## Solute carrier family 12 member 3 (Slc12a3) in Rattus norvegicus [P55018]

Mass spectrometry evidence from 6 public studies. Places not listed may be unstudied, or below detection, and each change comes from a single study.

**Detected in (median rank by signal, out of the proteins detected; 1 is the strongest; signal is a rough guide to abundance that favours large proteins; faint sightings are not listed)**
- kidney tubules — rank 1900 of 5900 (1 study)
- kidney — rank 1700 of 4000 (4 studies, 1300 to 2500)
- glomerulus — rank 3700 of 6200 (1 study)

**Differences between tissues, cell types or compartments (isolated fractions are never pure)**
- Rattus norvegicus; kidney vs lung: quantified only in kidney (n=8, technical repeats)
- Rattus norvegicus; tubules vs glomeruli, after ex vivo perifusion: 4.6x higher (n=3)
- Rattus norvegicus; lung vs kidney: quantified only in kidney (n=4)
- Rattus norvegicus; testis vs kidney: quantified only in kidney (n=4)

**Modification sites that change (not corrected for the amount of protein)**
- S89 phosphorylation (P55018): kidney of Wistar rats; cyclosporine A (3 days) vs saline vehicle: 1.6x lower (n=4)